# prx-11 (PeRoXisome assembly factor) in Caenorhabditis elegans [O62103]

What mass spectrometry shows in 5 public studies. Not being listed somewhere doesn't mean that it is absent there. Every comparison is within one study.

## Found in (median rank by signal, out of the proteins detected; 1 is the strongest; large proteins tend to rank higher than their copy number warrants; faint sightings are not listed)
• intestine | rank 920 of 2100 (1 study)
• young adult | rank 2500 of 5400 (1 study)
• whole body | rank 3100 of 5100 (2 studies, 2900 to 3300)
• whole organism | rank 3300 of 5300 (1 study)

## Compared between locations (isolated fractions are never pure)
• gonad vs intestine, tissue pooled from five worms [Caenorhabditis elegans]: quantified only in intestine, 5 worms (n=4)
• gonad vs intestine [Caenorhabditis elegans]: quantified only in intestine (n=3)